## Transmembrane protein 106C (TMEM106C), Homo sapiens [Q9BVX2]

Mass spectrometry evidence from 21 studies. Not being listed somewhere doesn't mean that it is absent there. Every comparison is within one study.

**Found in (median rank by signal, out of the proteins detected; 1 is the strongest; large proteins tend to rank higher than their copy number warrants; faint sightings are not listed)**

• COR-L24 cells	rank 4500 of 8500 (1 study)

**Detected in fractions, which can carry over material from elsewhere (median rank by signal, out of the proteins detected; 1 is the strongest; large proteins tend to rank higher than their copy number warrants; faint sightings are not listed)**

• HEK293T cells, lysosomes	rank 390 of 2700 (1 study)
• HEK293T cells, REEP5-positive ER membrane vesicles	rank 830 of 3700 (1 study)

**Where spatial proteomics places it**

• Golgi apparatus, including endosome and lysosome (UniProt gives endoplasmic reticulum and membrane)	HCC827 cells, MCF7 cells, NCI-H322 cells, U251 cells
• nuclear outer membrane-endoplasmic reticulum membrane network	HEK293 cells

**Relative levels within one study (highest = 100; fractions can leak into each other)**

• BT-549 cells 100, LCC2 cells 58, HCC70 cells 46, MCF7 cells 44, down to HCC1954 cells 37
• BT-549 cells 100, SUM185PE cells 51, MDA-MB-453 cells 40, MDA-MB-468 cells 39, down to HCC1599 cells 29
• SH-4 cells 100, SK-MEL-1 cells 92, SK-MEL-3 cells 83, G-361 cells 37, down to A375 cells 18
• COR-L24 cells 100, SU.86.86 cells 25, KYSE-270 cells 9, TT cells 7
• fractions of HEK293T cells: REEP5-positive ER membrane vesicles 100, microsomes 28, whole 9

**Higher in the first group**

• narciclasine (24 h) vs DMSO, in human HMC3 microglial cells: 3.1x (n=3)
• 10 mM FAC vs untreated, in human Huh7 hepatoma cells: 1.8x (n=4)
• 10 mM FAC with copper vs untreated, in human Huh7 hepatoma cells: 2.4x (n=4)
• MYLIP knockdown vs non-targeting control, in lysosomes isolated by Lyso-IP from human K562 CRISPRi cells (total lysosomal extract): 1.6x (n=3)
• large cell carcinoma vs adenocarcinoma, in early-stage non-small cell lung cancer tumours: 1.4x (n=22)
• large cell neuroendocrine carcinoma vs adenocarcinoma, in early-stage non-small cell lung cancer tumours: 1.7x (n=10)
• 500 nM brequinar (7 days) vs DMSO, in human PaTu-8902 pancreatic cancer cells: 1.3x (n=3)

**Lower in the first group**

• 6 Gy irradiation (48 h) vs untreated, in PBRM1 knockout cells, in human 1BR3-hTERT immortalized fibroblasts: 1.6x (n=2)
• influenza A virus infection (18 h) vs mock, in human A549 cells: quantified only in mock (n=3)
• ATP5PD knockout vs wild type, in human HEK293T cells: quantified only in wild type (n=3)
• MERS-CoV infection (24 h) vs mock, in human Huh7 hepatoma cells: 1.7x (n=3)
• serum starvation (0.01% FBS, 1 day) vs complete medium, in proliferative early-passage human IMR90 lung fibroblasts: quantified only in untreated (n=3)
• replicative senescence vs proliferative, both treated with 8 uM Bortezomib for 4 h, in human IMR90 lung fibroblasts: 2.1x (n=4)
• 8 uM Bortezomib (4 h) vs untreated, senescent cells, in human IMR90 lung fibroblasts: 1.8x (n=4)

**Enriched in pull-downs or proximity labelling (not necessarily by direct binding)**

• TurboID-TMEM192 vs cytosolic TurboID-NES, both after starvation and replenishment, in streptavidin pull-downs of biotinylated proteins from human Flp-In T-REx 293 cells expressing TurboID fusions: quantified only in TMEM192 replenished (n=3)

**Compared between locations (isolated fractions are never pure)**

• late vs early endosomes, infected without amphotericin B, in Homo sapiens A549 cells: 2.1x higher (n=3)
• microsomes vs cell lysate, in human HEK293T cells expressing cleavable epitope-tagged REEP5: 3.1x higher (n=3)

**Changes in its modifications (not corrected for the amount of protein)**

• Y40 phosphorylation (Q9BVX2): Src expression vs mock, in human SW620 colon cancer cells transduced with retroviral vectors: 27x higher (n=2)